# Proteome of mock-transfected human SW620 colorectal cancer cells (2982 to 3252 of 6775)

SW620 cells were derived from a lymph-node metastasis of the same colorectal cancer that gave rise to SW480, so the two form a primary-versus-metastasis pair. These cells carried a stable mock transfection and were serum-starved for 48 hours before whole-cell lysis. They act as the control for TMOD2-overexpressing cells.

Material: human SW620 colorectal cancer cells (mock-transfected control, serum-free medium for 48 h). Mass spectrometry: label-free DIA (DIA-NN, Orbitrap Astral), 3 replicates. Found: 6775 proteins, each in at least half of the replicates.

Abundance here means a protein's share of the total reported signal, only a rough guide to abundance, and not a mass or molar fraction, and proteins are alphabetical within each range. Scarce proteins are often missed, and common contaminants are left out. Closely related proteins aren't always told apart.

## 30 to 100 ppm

| gene | protein id |
| --- | --- |
| ABRAXAS2 | Q15018 |
| ACADSB | P45954 |
| ACAP2 | Q15057 |
| ACYP1 | P07311 |
| ADAM10 | O14672 |
| ADAM9 | Q13443 |
| ADD1 | P35611 |
| AGPAT1 | Q99943 |
| AKAP8 | O43823 |
| ALDH5A1 | P51649 |
| ANKLE2 | Q86XL3 |
| APLP2 | Q06481 |
| ARHGAP4 | P98171 |
| ARID2 | Q68CP9 |
| ARMCX3 | Q9UH62 |
| ASB6 | Q9NWX5 |
| ATG16L1 | Q676U5 |
| ATG7 | O95352 |
| ATL1 | Q8WXF7 |
| AVL9 | Q8NBF6 |
| BACC1 | Q8IXM2 |
| BAG5 | Q9UL15 |
| BCAP29 | Q9UHQ4 |
| BCAS2 | O75934 |
| BCL10 | O95999 |
| BICD2 | Q8TD16 |
| BLOC1S3 | Q6QNY0 |
| BMS1 | Q14692 |
| BNIP1 | Q12981 |
| BRAT1 | Q6PJG6 |
| BUB1B | O60566 |
| CA9 | Q16790 |
| CADPS2 | Q86UW7 |
| CAMSAP3 | Q9P1Y5 |
| CAV1 | Q03135 |
| CAVIN3 | Q969G5 |
| CC2D1B | Q5T0F9 |
| CCDC137 | Q6PK04 |
| CDC42BPB | Q9Y5S2 |
| CENPF | P49454 |
| CLASP1 | Q7Z460 |
| CLASP2 | O75122 |
| CLIP1 | P30622 |
| CLPTM1 | O96005 |
| CLPTM1L | Q96KA5 |
| CMTR1 | Q8N1G2 |
| COG1 | Q8WTW3 |
| COPS7B | Q9H9Q2 |
| COX16 | Q9P0S2 |
| CROCC | Q5TZA2 |
| CSNK1G1 | Q9HCP0 |
| CXorf38 | Q8TB03 |
| DCAF1 | Q9Y4B6 |
| DDX19B | Q9UMR2 |
| DIS3L2 | Q8IYB7 |
| DLGAP5 | Q15398 |
| DMAP1 | Q9NPF5 |
| DNAJB12 | Q9NXW2 |
| DOCK6 | Q96HP0 |
| DUS2 | Q9NX74 |
| E2F4 | Q16254 |
| EFL1 | Q7Z2Z2 |
| EIF1AD | Q8N9N8 |
| EIF2B2 | P49770 |
| EIF2D | P41214 |
| EMC1 | Q8N766 |
| EPS15 | P42566 |
| ERG28 | Q9UKR5 |
| ETFDH | Q16134 |
| EWSR1 | Q01844 |
| EXOC6 | Q8TAG9 |
| FAH | P16930 |
| FAM107B | Q9H098 |
| FAM169A | Q9Y6X4 |
| FAM91A1 | Q658Y4 |
| FARP1 | Q9Y4F1 |
| FDFT1 | P37268 |
| FLOT1 | O75955 |
| GALNT5 | Q7Z7M9 |
| GATB | O75879 |
| GFM2 | Q969S9 |
| GIT2 | Q14161 |
| GMPR2 | Q9P2T1 |
| GNPNAT1 | Q96EK6 |
| GOLGA3 | Q08378 |
| GOLGA7 | Q7Z5G4 |
| GORASP1 | Q9BQQ3 |
| GPAA1 | O43292 |
| GPATCH8 | Q9UKJ3 |
| GPC4 | O75487 |
| GPD1L | Q8N335 |
| GTF2H2C | Q6P1K8 |
| GTF3C4 | Q9UKN8 |
| GUK1 | Q16774 |
| GUSB | P08236 |
| HAGH | Q16775 |
| HAUS5 | O94927 |
| HDAC3 | O15379 |
| HDAC4 | P56524 |
| HIF1AN | Q9NWT6 |
| HLTF | Q14527 |
| HSPA2 | P54652 |
| HUS1 | O60921 |
| IFRD1 | O00458 |
| ILVBL | A1L0T0 |
| INPPL1 | O15357 |
| INTS1 | Q8N201 |
| INTS3 | Q68E01 |
| INTS5 | Q6P9B9 |
| IPO11 | Q9UI26 |
| ITGA2 | P17301 |
| KIAA1143 | Q96AT1 |
| KIAA2013 | Q8IYS2 |
| KRT7 | P08729 |
| KTI12 | Q96EK9 |
| KYAT3 | Q6YP21 |
| LACTB2 | Q53H82 |
| LAMTOR1 | Q6IAA8 |
| LCK | P06239 |
| LEMD3 | Q9Y2U8 |
| LGMN | Q99538 |
| LIPA | P38571 |
| LRRFIP2 | Q9Y608 |
| LTN1 | O94822 |
| LYPLAL1 | Q5VWZ2 |
| LYRM4 | Q9HD34 |
| MAP7D1 | Q3KQU3 |
| MECR | Q9BV79 |
| MED17 | Q9NVC6 |
| MGME1 | Q9BQP7 |
| MMAB | Q96EY8 |
| MON1B | Q7L1V2 |
| MPG | P29372 |
| MRPS9 | P82933 |
| MTFP1 | Q9UDX5 |
| MTMR1 | Q13613 |
| MTPAP | Q9NVV4 |
| MYEF2 | Q9P2K5 |
| NAA20 | P61599 |
| NAB2 | Q15742 |
| NADSYN1 | Q6IA69 |
| NCOR1 | O75376 |
| NDUFS4 | O43181 |
| NEBL | O76041 |
| NEO1 | Q92859 |
| NIT1 | Q86X76 |
| NMD3 | Q96D46 |
| NME4 | O00746 |
| NOL12 | Q9UGY1 |
| NPC2 | P61916 |
| NSMCE3 | Q96MG7 |
| NUP58 | Q9BVL2 |
| OARD1 | Q9Y530 |
| ODR4 | Q5SWX8 |
| OSBPL10 | Q9BXB5 |
| OXSM | Q9NWU1 |
| PAF1 | Q8N7H5 |
| PATL1 | Q86TB9 |
| PAWR | Q96IZ0 |
| PAXBP1 | Q9Y5B6 |
| PDLIM1 | O00151 |
| PDLIM7 | Q9NR12 |
| PDPK1 | O15530 |
| PHKB | Q93100 |
| PHKG2 | P15735 |
| PIBF1 | Q8WXW3 |
| PIGS | Q96S52 |
| PIGT | Q969N2 |
| PKN2 | Q16513 |
| PKP4 | Q99569 |
| PLEKHA5 | Q9HAU0 |
| PLEKHA6 | Q9Y2H5 |
| PLIN2 | Q99541 |
| POGLUT1 | Q8NBL1 |
| POLR3A | O14802 |
| POLR3B | Q9NW08 |
| PPAN | Q9NQ55 |
| PPIF | P30405 |
| PPIG | Q13427 |
| PPIP5K2 | O43314 |
| PPP4R2 | Q9NY27 |
| PPP4R3B | Q5MIZ7 |
| PREPL | Q4J6C6 |
| PRKAB1 | Q9Y478 |
| PRKAR1B | P31321 |
| PTRHD1 | Q6GMV3 |
| PWP2 | Q15269 |
| QTRT2 | Q9H974 |
| RAB3GAP1 | Q15042 |
| RALYL | Q86SE5 |
| RASSF6 | Q6ZTQ3 |
| RBM12B | Q8IXT5 |
| RBM19 | Q9Y4C8 |
| RBM27 | Q9P2N5 |
| RBM5 | P52756 |
| RCC1L | Q96I51 |
| RDH14 | Q9HBH5 |
| REEP3 | Q6NUK4 |
| REPS1 | Q96D71 |
| RMDN3 | Q96TC7 |
| RNF169 | Q8NCN4 |
| RNF213 | Q63HN8 |
| RUFY1 | Q96T51 |
| SDF2 | Q99470 |
| SEC62 | Q99442 |
| SEL1L | Q9UBV2 |
| SEPTIN8 | Q92599 |
| SH3D19 | Q5HYK7 |
| SLC25A15 | Q9Y619 |
| SLC25A19 | Q9HC21 |
| SLC27A2 | O14975 |
| SLC4A2 | P04920 |
| SMARCAL1 | Q9NZC9 |
| SPOUT1 | Q5T280 |
| STX4 | Q12846 |
| STX7 | O15400 |
| STXBP2 | Q15833 |
| SUDS3 | Q9H7L9 |
| SVIL | O95425 |
| SYF2 | O95926 |
| SZRD1 | Q7Z422 |
| TACC3 | Q9Y6A5 |
| TAF1A | Q15573 |
| TAGLN | Q01995 |
| TELO2 | Q9Y4R8 |
| TFB2M | Q9H5Q4 |
| TGOLN2 | O43493 |
| THNSL1 | Q8IYQ7 |
| TK2 | O00142 |
| TMEM163 | Q8TC26 |
| TMEM63A | O94886 |
| TMEM70 | Q9BUB7 |
| TNKS | O95271 |
| TOM1L1 | O75674 |
| TP53BP1 | Q12888 |
| TRADD | Q15628 |
| TRAPPC4 | Q9Y296 |
| TRIM33 | Q9UPN9 |
| TRMT1 | Q9NXH9 |
| TRMT5 | Q32P41 |
| TRMT6 | Q9UJA5 |
| UBE2G1 | P62253 |
| UBE2H | P62256 |
| UBE4B | O95155 |
| UBP1 | Q9NZI7 |
| UCKL1 | Q9NWZ5 |
| USP15 | Q9Y4E8 |
| USP8 | P40818 |
| UTRN | P46939 |
| VCPIP1 | Q96JH7 |
| VPS18 | Q9P253 |
| VTI1B | Q9UEU0 |
| WASHC3 | Q9Y3C0 |
| WBP2 | Q969T9 |
| WDR26 | Q9H7D7 |
| WDR33 | Q9C0J8 |
| WDR44 | Q5JSH3 |
| WDR5 | P61964 |
| XRCC4 | Q13426 |
| XXYLT1 | Q8NBI6 |
| YIF1A | O95070 |
| YRDC | Q86U90 |
| ZC3H13 | Q5T200 |
| ZC3H14 | Q6PJT7 |
| ZC3H18 | Q86VM9 |
| ZCCHC3 | Q9NUD5 |
| ZFAND1 | Q8TCF1 |
| ZMAT2 | Q96NC0 |
| ZMIZ2 | Q8NF64 |
| ZNF512 | Q96ME7 |
| ZNF787 | Q6DD87 |